# Daphnia magna APZ42_022851 (Serine/threonine-protein phosphatase)

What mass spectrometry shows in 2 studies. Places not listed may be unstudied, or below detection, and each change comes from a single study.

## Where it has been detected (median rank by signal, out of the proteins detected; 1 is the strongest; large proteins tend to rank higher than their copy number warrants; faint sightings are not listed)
whole organism | no. 470 of 2300 (1 study)
gut | no. 740 of 5000 (1 study)
whole body | no. 930 of 4400 (1 study)